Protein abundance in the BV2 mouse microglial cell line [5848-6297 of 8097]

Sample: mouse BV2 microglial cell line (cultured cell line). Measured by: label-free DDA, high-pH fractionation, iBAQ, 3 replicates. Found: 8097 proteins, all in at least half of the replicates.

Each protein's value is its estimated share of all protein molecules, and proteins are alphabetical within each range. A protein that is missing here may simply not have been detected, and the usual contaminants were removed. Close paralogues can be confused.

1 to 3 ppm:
gene	description
Abca3	Phospholipid-transporting ATPase ABCA3
Abcb1a	ATP-dependent translocase ABCB1
Abhd13	Protein ABHD13
Acd	Adrenocortical dysplasia protein
Actr6	Actin-related protein 6
Adcy7	Adenylate cyclase type 7
Agpat4	1-acyl-sn-glycerol-3-phosphate acyltransferase delta
Akap9	A-kinase anchor protein 9
Aktip	AKT-interacting protein
Aldh5a1	Succinate-semialdehyde dehydrogenase, mitochondrial
Ambra1	Activating molecule in BECN1-regulated autophagy protein 1
Ammecr1	Nuclear protein AMMECR1
Antxr2	Anthrax toxin receptor 2
Ap3m2	AP-3 complex subunit mu-2
Aplf	Aprataxin and PNK-like factor
Appbp2	Amyloid protein-binding protein 2
Arap3	Arf-GAP with Rho-GAP domain, ANK repeat and PH domain-containing protein 3
Arhgap22	Rho GTPase-activating protein 22
Arhgap31	Rho GTPase-activating protein 31
Ark2n	Protein ARK2N
Arl5a	ADP-ribosylation factor-like protein 5A
Aste1	Single-strand DNA endonuclease ASTE1
Atg4c	Cysteine protease ATG4C
Atm	Serine-protein kinase ATM
Atp11a	Phospholipid-transporting ATPase IH
Atp11b	Phospholipid-transporting ATPase IF
Atp11c	Phospholipid-transporting ATPase 11C
Atp2b3	Calcium-transporting ATPase
Atxn7l3b	Ataxin-7-like protein 3B
B3GNT2	N-acetyllactosaminide beta-1,3-N-acetylglucosaminyltransferase 2
Baz2a	Bromodomain adjacent to zinc finger domain protein 2A
Bhlhe40	Class E basic helix-loop-helix protein 40
Bhlhe41	Class E basic helix-loop-helix protein 41
Bin3	Bridging integrator 3
Blm	RecQ-like DNA helicase BLM
Bltp3a	Bridge-like lipid transfer protein family member 3A
Bmi1	Polycomb complex protein BMI-1
Bnip3	BCL2/adenovirus E1B 19 kDa protein-interacting protein 3
Brms1l	Breast cancer metastasis-suppressor 1-like protein
Btrc	F-box/WD repeat-containing protein 1A
C1galt1c1	C1GALT1-specific chaperone 1
C1qa	Complement C1q subcomponent subunit A
Ca12	Carbonic anhydrase 12
Cab39l	Calcium-binding protein 39-like
Cacfd1	Calcium channel flower homolog
Camk2a	Calcium/calmodulin-dependent protein kinase type II subunit alpha
Casc3	Protein CASC3
Cbll1	E3 ubiquitin-protein ligase Hakai
Cbx8	Chromobox protein homolog 8
Ccdc126	Coiled-coil domain-containing protein 126
Ccm2	Cerebral cavernous malformations protein 2 homolog
Ccnb2	G2/mitotic-specific cyclin-B2
Ccne1	G1/S-specific cyclin-E1
Ccnl1	Cyclin-L1
Cd300ld3	CMRF35-like molecule 3
Cdin1	CDAN1-interacting nuclease 1
Cdk12	Cyclin-dependent kinase 12
Cdk17	Cyclin-dependent kinase 17
Cdk19	Cyclin-dependent kinase 19
Cdkal1	Threonylcarbamoyladenosine tRNA methylthiotransferase
Cdt1	DNA replication factor Cdt1
Cdyl	Chromodomain Y-like protein
Cebpa	CCAAT/enhancer-binding protein alpha
Cep131	Centrosomal protein of 131 kDa
Cep250	Centrosome-associated protein CEP250
Cerk	Ceramide kinase
Chac2	Putative glutathione-specific gamma-glutamylcyclotransferase 2
Chek1	Serine/threonine-protein kinase Chk1
Cib1	Calcium and integrin-binding protein 1
Cit	Citron Rho-interacting kinase
Ckap2	Cytoskeleton-associated protein 2
Cldnd1	Claudin domain-containing protein 1
Clk1	Dual specificity protein kinase CLK1
Coa8	Cytochrome c oxidase assembly factor 8
Coq2	4-hydroxybenzoate polyprenyltransferase, mitochondrial
Cpe	Carboxypeptidase E
Csf1r	Macrophage colony-stimulating factor 1 receptor
Cyld	Ubiquitin carboxyl-terminal hydrolase CYLD
Cyp11a1	Cholesterol side-chain cleavage enzyme, mitochondrial
Cyth2	Cytohesin-2
Daam1	Disheveled-associated activator of morphogenesis 1
Daxx	Death domain-associated protein 6
Dcaf4	DDB1- and CUL4-associated factor 4
Dck	Deoxycytidine kinase
Dcp1b	mRNA-decapping enzyme 1B
Ddb2	DNA damage-binding protein 2
Ddx19b	RNA helicase
Ddx25	ATP-dependent RNA helicase DDX25
Ddx55	ATP-dependent RNA helicase DDX55
Dgkd	Diacylglycerol kinase delta
Dhrsx	Polyprenol dehydrogenase
Dhx33	ATP-dependent RNA helicase DHX33
Dhx57	Putative ATP-dependent RNA helicase DHX57
Dip2a	Disco-interacting protein 2 homolog A
Dip2c	Dip2c protein
Dipk2a	Divergent protein kinase domain 2A
Dlgap5	Disks large-associated protein 5
Dock4	Dedicator of cytokinesis protein 4
Dpp8	Dipeptidyl peptidase 8
Dstyk	Dual serine/threonine and tyrosine protein kinase
Dus1l	tRNA-dihydrouridine(16/17) synthase [NAD(P)(+)]-like
Efcab7	EF-hand calcium-binding domain-containing protein 7
Efr3b	Protein EFR3 homolog B
Eif2ak3	Eukaryotic translation initiation factor 2-alpha kinase 3
Eif4enif1	Eukaryotic translation initiation factor 4E transporter
Elovl7	Very long chain fatty acid elongase 7
Ep400	E1A-binding protein p400
Ephb3	Ephrin type-B receptor 3
Epn2	Epsin-2
Esco2	N-acetyltransferase ESCO2
Evi5	Ecotropic viral integration site 5 protein
Ext2	Exostosin-2
Ezh1	Histone-lysine N-methyltransferase EZH1
F7	Coagulation factor VII
Faah	Fatty-acid amide hydrolase 1
Fam117b	Protein FAM117B
Fam193b	Protein FAM193B
Fam76a	Protein FAM76A
Fanci	Fanconi anemia group I protein homolog
Fbrsl1	Fibrosin-like 1
Fbxl15	F-box/LRR-repeat protein 15
Fbxl8	F-box/LRR-repeat protein 8
Fbxo38	F-box only protein 38
Fbxw11	F-box/WD repeat-containing protein 11
Fbxw9	F-box/WD repeat-containing protein 9
Fer	Tyrosine-protein kinase Fer
Fhl1	Four and a half LIM domains protein 1
Flrt2	Leucine-rich repeat transmembrane protein FLRT2
Fn1	Fibronectin
Fnbp1l	Formin-binding protein 1-like
Fnip1	Folliculin-interacting protein 1
Fnip2	Folliculin-interacting protein 2
Fosl2	Fos-related antigen 2
Frmpd3	FERM and PDZ domain containing 3
Fyco1	FYVE and coiled-coil domain-containing protein 1
Gas8	Dynein regulatory complex subunit 4
Gcnt1	Beta-1,3-galactosyl-O-glycosyl-glycoprotein beta-1,6-N-acetylglucosaminyltransferase
Gmnn	Geminin
Gng2	Guanine nucleotide-binding protein G(I)/G(S)/G(O) subunit gamma-2
Gorab	RAB6-interacting golgin
Gpatch1	G patch domain-containing protein 1
Gpatch8	G patch domain-containing protein 8
Gpr89	Golgi pH regulator
Gps2	G protein pathway suppressor 2
Gpsm1	G-protein-signaling modulator 1
Gtpbp10	GTP-binding protein 10
H2-T23	H-2 class I histocompatibility antigen, D-37 alpha chain
Hacl1	2-hydroxyacyl-CoA lyase 1
Hdac3	Histone deacetylase 3
Hdac8	Histone deacetylase 8
Hectd3	E3 ubiquitin-protein ligase HECTD3
Helq	Helicase POLQ-like
Herpud2	Homocysteine-responsive endoplasmic reticulum-resident ubiquitin-like domain member 2 protein
Hmgcr	3-hydroxy-3-methylglutaryl-coenzyme A reductase
Hps1	BLOC-3 complex member HPS1
Hps5	BLOC-2 complex member HPS5
Hs6st1	Heparan-sulfate 6-O-sulfotransferase 1
Hspa4l	Heat shock 70 kDa protein 4L
Hycc2	Hyccin 2
Icoslg	ICOS ligand
Idua	Alpha-L-iduronidase
Ift20	Intraflagellar transport protein 20 homolog
Iftap	Intraflagellar transport-associated protein
Igfbp4	Insulin-like growth factor-binding protein 4
Ikbke	Inhibitor of nuclear factor kappa-B kinase subunit epsilon
Ilrun	Protein ILRUN
Ino80	Chromatin-remodeling ATPase INO80
Inpp5a	Inositol polyphosphate-5-phosphatase A
Inpp5j	Phosphatidylinositol 4,5-bisphosphate 5-phosphatase A
Irf2	Interferon regulatory factor 2
Irf4	Interferon regulatory factor 4
Itpk1	Inositol-tetrakisphosphate 1-kinase
Jmjd1c	Probable JmjC domain-containing histone demethylation protein 2C
Jmjd7	Bifunctional peptidase and (3S)-lysyl hydroxylase Jmjd7
Jup	Junction plakoglobin
Kank2	KN motif and ankyrin repeat domain-containing protein 2
Katnbl1	KATNB1-like protein 1
Kbtbd11	Kelch repeat and BTB domain-containing protein 11
Kbtbd2	Kelch repeat and BTB domain-containing protein 2
Kcnk6	Potassium channel subfamily K member 6
Kctd21	BTB/POZ domain-containing protein KCTD21
Kdm3a	Lysine-specific demethylase 3A
Khk	Ketohexokinase
Kif14	Kinesin-like protein KIF14
Kif20b	Kinesin-like protein KIF20B
Kif21a	Kinesin-like protein KIF21A
Klhl42	Kelch-like protein 42
Klrg2	Killer cell lectin-like receptor subfamily G member 2
Kyat1	Kynurenine--oxoglutarate transaminase 1
Kynu	Kynureninase
Lair1	Leukocyte-associated immunoglobulin-like receptor 1
Lamc1	Laminin subunit gamma-1
Lgals3bp	Galectin-3-binding protein
Lhfpl2	LHFPL tetraspan subfamily member 2 protein
Limk1	LIM domain kinase 1
Limk2	LIM domain kinase 2
Lpgat1	Acyl-CoA:lysophosphatidylglycerol acyltransferase 1
Lpin1	Phosphatidate phosphatase LPIN1
Lrba	Lipopolysaccharide-responsive and beige-like anchor protein
Lrif1	Ligand-dependent nuclear receptor-interacting factor 1
Lrrc14	Leucine-rich repeat-containing protein 14
Lrrc7	Leucine-rich repeat-containing protein 7
Ly9	T-lymphocyte surface antigen Ly-9
Lyrm2	LYR motif-containing protein 2
Lysmd1	LysM and putative peptidoglycan-binding domain-containing protein 1
Macir	Macrophage immunometabolism regulator
Maco1	Macoilin
Maf1	Repressor of RNA polymerase III transcription MAF1 homolog
Mafb	Transcription factor MafB
Map1b	Microtubule-associated protein 1B
Map2	Microtubule-associated protein 2
Map6	Microtubule-associated protein 6
Mapda	N6-Methyl-AMP deaminase
Maz	Myc-associated zinc finger protein
Mblac2	Acyl-coenzyme A thioesterase MBLAC2
Mbtps2	Membrane-bound transcription factor site-2 protease
Mcf2l	Guanine nucleotide exchange factor DBS
Med11	Mediator of RNA polymerase II transcription subunit 11
Med16	Mediator of RNA polymerase II transcription subunit 16
Med31	Mediator of RNA polymerase II transcription subunit 31
Med7	Mediator of RNA polymerase II transcription subunit 7
Mettl18	Histidine protein methyltransferase 1 homolog
Mfsd3	Major facilitator superfamily domain-containing protein 3
Mfsd8	Major facilitator superfamily domain-containing protein 8
Mib1	E3 ubiquitin-protein ligase MIB1
Mif4gd	MIF4G domain-containing protein
Mink1	Misshapen-like kinase 1
Mis12	Protein MIS12 homolog
Mis18bp1	Mis18-binding protein 1
Mmaa	Methylmalonic aciduria type A homolog, mitochondrial
Mmtag2	Multiple myeloma tumor-associated protein 2 homolog
Mpp7	MAGUK p55 subfamily member 7
Mtcl2	Microtubule cross-linking factor 2
Mtfmt	Methionyl-tRNA formyltransferase, mitochondrial
Mthfr	Methylenetetrahydrofolate reductase (NADPH)
N4bp1	NEDD4-binding protein 1
Naa80	N-alpha-acetyltransferase 80
Nacc1	Nucleus accumbens-associated protein 1
Ncaph2	Condensin-2 complex subunit H2
Nckap1	Nck-associated protein 1
Ndc80	Kinetochore protein NDC80 homolog
Nde1	Nuclear distribution protein nudE homolog 1
Nf1	Neurofibromin
Nf2	Merlin
Nfatc1	Nuclear factor of activated T-cells, cytoplasmic 1
Nfatc2ip	NFATC2-interacting protein
Nfrkb	Nuclear factor related to kappa-B-binding protein
Nipa1	Magnesium transporter NIPA1
Nkapd1	NKAP domain containing 1
Notch2	Neurogenic locus notch homolog protein 2
Nrp2	Neuropilin-2
Nsmaf	Protein FAN
Nsmce4a	Non-structural maintenance of chromosomes element 4
Ntaq1	Protein N-terminal glutamine amidohydrolase
Nuf2	Kinetochore protein Nuf2
Numbl	Numb-like protein
Obsl1	Obscurin-like protein 1
Orai1	Calcium release-activated calcium channel protein 1
Orc6	Origin recognition complex subunit 6
Osbpl3	Oxysterol-binding protein-related protein 3
Otud5	OTU domain-containing protein 5
Pak1	Serine/threonine-protein kinase PAK 1
Paxip1	PAX-interacting protein 1
Pcf11	Pre-mRNA cleavage complex 2 protein Pcf11
Pdcd2l	Programmed cell death protein 2-like
Pde2a	cGMP-dependent 3',5'-cyclic phosphodiesterase
Pdpr	Pyruvate dehydrogenase phosphatase regulatory subunit, mitochondrial
Pex2	Peroxisome biogenesis factor 2
Pgbd5	PiggyBac transposable element-derived protein 5
Phactr4	Phosphatase and actin regulator 4
Phc2	Polyhomeotic-like protein 2
Phf14	PHD finger protein 14
Phf2	Lysine-specific demethylase PHF2
Phf23	PHD finger protein 23
Phf8	Histone lysine demethylase PHF8
Pi4k2b	Phosphatidylinositol 4-kinase type 2-beta
Pias4	E3 SUMO-protein ligase PIAS4
Piezo1	Piezo-type mechanosensitive ion channel component 1
Pign	GPI ethanolamine phosphate transferase 1
Pik3r6	Phosphoinositide 3-kinase regulatory subunit 6
Pip5k1c	Phosphatidylinositol 4-phosphate 5-kinase type-1 gamma
Pkd2	Polycystin-2
Plekha5	Pleckstrin homology domain containing, family A member 5
Pms1	PMS1 homolog 1, mismatch repair system component
Pms2	Mismatch repair endonuclease PMS2
Polk	DNA polymerase kappa
Polr3g	DNA-directed RNA polymerase III subunit RPC7
Pomp	Proteasome maturation protein
Ppcdc	Phosphopantothenoylcysteine decarboxylase
Ppp1r35	Protein phosphatase 1 regulatory subunit 35
Ppp1r37	Protein phosphatase 1 regulatory subunit 37
Prag1	Inactive tyrosine-protein kinase PRAG1
Prkdc	DNA-dependent protein kinase catalytic subunit
Prrc2b	Protein PRRC2B
Prss50	Probable threonine protease PRSS50
Psd4	PH and SEC7 domain-containing protein 4
Ptges3l	Putative protein PTGES3L
Q3U595	Synaptic plasticity regulator PANTS
Q5EBG8	Uncharacterized protein C1orf50 homolog
Q8VCE4	Uncharacterized protein C9orf40 homolog
Q9CRW3	UPF0538 protein C2orf76 homolog
Qsox1	Sulfhydryl oxidase 1
R3hdm2	R3H domain-containing protein 2
Rabl2	Rab-like protein 2A
Rad17	Cell cycle checkpoint protein RAD17
Rad18	E3 ubiquitin-protein ligase RAD18
Rasal2	RAS protein activator like 2
Rasgrp2	RAS guanyl-releasing protein 2
Rc3h1	Roquin-1
Rcan3	Calcipressin-3
Rgs3	Regulator of G-protein signaling 3
Rhbdd2	Rhomboid domain-containing protein 2
Rhbdf2	Inactive rhomboid protein 2
Rin3	Ras and Rab interactor 3
Ripk2	Receptor-interacting serine/threonine-protein kinase 2
Rit1	GTP-binding protein Rit1
Rnf121	E3 ubiquitin ligase Rnf121
Rnf170	E3 ubiquitin-protein ligase RNF170
Rnf220	E3 ubiquitin-protein ligase Rnf220
Rnf31	E3 ubiquitin-protein ligase RNF31
Rnf4	E3 ubiquitin-protein ligase RNF4
Rnft1	E3 ubiquitin-protein ligase RNFT1
Rpain	RPA-interacting protein
Rpap2	Putative RNA polymerase II subunit B1 CTD phosphatase Rpap2
Rps6kc1	Ribosomal protein S6 kinase delta-1
Rras2	Ras-related protein R-Ras2
Rrm2b	Ribonucleoside-diphosphate reductase subunit M2 B
Rsbn1l	Round spermatid basic protein 1-like
Rsf1	Remodeling and spacing factor 1
Runx1	Runt-related transcription factor 1
Rxfp1	Relaxin receptor 1
Samd4b	Protein Smaug homolog 2
Scaf1	Splicing factor, arginine/serine-rich 19
Sdhaf3	Succinate dehydrogenase assembly factor 3, mitochondrial
Selenon	Selenoprotein N
Selenoo	Protein adenylyltransferase SelO, mitochondrial
Sema3f	Semaphorin-3F
Sema4d	Semaphorin-4D
Serinc3	Serine incorporator 3
Sft2d3	Vesicle transport protein SFT2C
Sgf29	SAGA-associated factor 29
Sgk3	Serine/threonine-protein kinase Sgk3
Sharpin	Sharpin
Shcbp1	SHC SH2 domain-binding protein 1
Shkbp1	SH3KBP1-binding protein 1
Slc10a7	Sodium/bile acid cotransporter 7
Slc16a13	Monocarboxylate transporter 13
Slc20a2	Sodium-dependent phosphate transporter 2
Slc26a11	Sodium-independent sulfate anion transporter
Slc27a1	Long-chain fatty acid transport protein 1
Slc30a4	Probable proton-coupled zinc antiporter SLC30A4
Slc30a9	Proton-coupled zinc antiporter SLC30A9, mitochondrial
Slc37a4	Solute carrier family 37 (Glucose-6-phosphate transporter), member 4
Slc39a13	Zinc transporter ZIP13
Slc44a1	Choline transporter-like protein 1
Slc5a6	Sodium-dependent multivitamin transporter
Slc67a1	Solute carrier family 22 member 18
Slc6a8	Sodium- and chloride-dependent creatine transporter 1
Smad1	Mothers against decapentaplegic homolog 1
Smc6	Structural maintenance of chromosomes protein 6
Snx14	Sorting nexin-14
Snx29	Sorting nexin-29
Sowahc	Ankyrin repeat domain-containing protein SOWAHC
Spdl1	Protein Spindly
Spsb2	SPRY domain-containing SOCS box protein 2
Srr	Serine racemase
Stim2	Stromal interaction molecule 2
Stk16	Serine/threonine-protein kinase 16
Stk25	Serine/threonine-protein kinase 25
Stra6l	Stimulated by retinoic acid gene 6 protein-like
Sulf2	Extracellular sulfatase Sulf-2
Supt7l	STAGA complex 65 subunit gamma
Suv39h1	Histone-lysine N-methyltransferase SUV39H1
Svbp	Small vasohibin-binding protein
Syne1	Nesprin-1
Syne2	Nesprin-2
Tab2	TGF-beta-activated kinase 1 and MAP3K7-binding protein 2
Taf11	Transcription initiation factor TFIID subunit 11
Taf4	TATA-box binding protein associated factor 4
Taf8	Transcription initiation factor TFIID subunit 8
Tango6	Transport and Golgi organization protein 6 homolog
Tbc1d1	TBC1 domain family member 1
Tbc1d25	TBC1 domain family member 25
Tbc1d2b	TBC1 domain family member 2B
Tbc1d7	TBC1 domain family member 7
Tbrg1	Transforming growth factor beta regulator 1
Tcp11l1	T-complex protein 11-like protein 1
Tdp2	Tyrosyl-DNA phosphodiesterase 2
Tent2	Poly(A) RNA polymerase GLD2
Tepsin	AP-4 complex accessory subunit Tepsin
Thbs4	Thrombospondin-4
Ticrr	Treslin
Tlr2	Toll-like receptor 2
Tmem131	Transmembrane protein 131
Tmem176b	Transmembrane protein 176B
Tmem259	Membralin
Tmem53	Transmembrane protein 53
Tmub2	Transmembrane and ubiquitin-like domain-containing protein 2
Tpbg	Trophoblast glycoprotein
Tpmt	Thiopurine S-methyltransferase
Tpst2	Protein-tyrosine sulfotransferase 2
Traf3	TNF receptor-associated factor 3
Trafd1	TRAF-type zinc finger domain-containing protein 1
Trappc10	Trafficking protein particle complex subunit 10
Trappc6a	Trafficking protein particle complex subunit 6A
Trdmt1	tRNA (cytosine(38)-C(5))-methyltransferase
Trim14	Tripartite motif-containing protein 14
Trmt44	Probable tRNA (uracil-O(2)-)-methyltransferase
Tsc22d3	TSC22 domain family protein 3
Tsku	Tsukushi
Ttc23l	Tetratricopeptide repeat protein 23-like
Ttc7a	Tetratricopeptide repeat protein 7A
Ttf1	Transcription termination factor 1
Ttk	Dual specificity protein kinase TTK
Twnk	Twinkle mtDNA helicase
Txnip	Thioredoxin-interacting protein
Ubxn8	UBX domain-containing protein 8
Ugcg	Ceramide glucosyltransferase
Uhrf2	E3 ubiquitin-protein ligase UHRF2
Ulk3	Serine/threonine-protein kinase ULK3
Unk	RING finger protein unkempt homolog
Uqcc3	Ubiquinol-cytochrome-c reductase complex assembly factor 3
Usp38	Ubiquitin carboxyl-terminal hydrolase 38
Usp40	Ubiquitin carboxyl-terminal hydrolase 40
Usp6nl	USP6 N-terminal-like protein
Vav2	Guanine nucleotide exchange factor VAV2
Vcf1	VCP nuclear cofactor family member 1
Vezt	Vezatin
Wdr20	WD repeat-containing protein 20
Wdr47	WD repeat-containing protein 47
Wdr62	WD repeat-containing protein 62
Wwox	WW domain-containing oxidoreductase
Wwp1	NEDD4-like E3 ubiquitin-protein ligase WWP1
Xiap	E3 ubiquitin-protein ligase XIAP
Yaf2	YY1-associated factor 2
Zc3h10	Zinc finger CCCH domain-containing protein 10
Zc3h13	Zinc finger CCCH domain-containing protein 13
Zc3h7a	Zinc finger CCCH type containing 7 A
Zdhhc3	Palmitoyltransferase ZDHHC3
Zfp62	Zinc finger protein 62
Zmym2	Zinc finger MYM-type protein 2
Znf143	Zinc finger protein 143
Znf428	Zinc finger protein 428
Znf511	Zinc finger protein 511
Znf568	Zinc finger protein 568
Znf687	Zinc finger protein 687
Znf771	Zinc finger protein 771
Znhit2	Zinc finger HIT domain-containing protein 2
Zrsr2	U2 small nuclear ribonucleoprotein auxiliary factor 35 kDa subunit-related protein 2
Zswim8	Zinc finger SWIM domain-containing protein 8